# Sus scrofa PKHD1L1 – PKHD1 like 1

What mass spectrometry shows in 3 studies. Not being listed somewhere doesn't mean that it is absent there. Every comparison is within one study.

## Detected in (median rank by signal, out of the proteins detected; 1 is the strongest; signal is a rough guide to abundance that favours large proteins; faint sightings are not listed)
pancreatic ductal organoids	no. 630 of 8300 (1 study)
pancreas	no. 850 of 6900 (1 study)
granulosa cells	no. 1200 of 3100 (1 study)